**Xenopus tropicalis sar1a (GTP-binding protein SAR1a)**

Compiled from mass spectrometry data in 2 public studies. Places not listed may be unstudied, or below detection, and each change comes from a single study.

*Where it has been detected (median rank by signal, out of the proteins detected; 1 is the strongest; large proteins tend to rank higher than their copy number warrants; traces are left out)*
• toe tip; no. 390 of 2300 (1 study)
• back skin; no. 390 of 2100 (1 study)
• embryo; no. 640 of 1900 (1 study)
• toe tip with claw; no. 710 of 2100 (1 study)

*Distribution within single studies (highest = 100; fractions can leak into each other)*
• back skin 100, toe tip 79, toe tip with claw 35

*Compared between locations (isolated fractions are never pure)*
• Xenopus tropicalis; clawed inner toe tips vs back skin: 2.6× lower (n=3)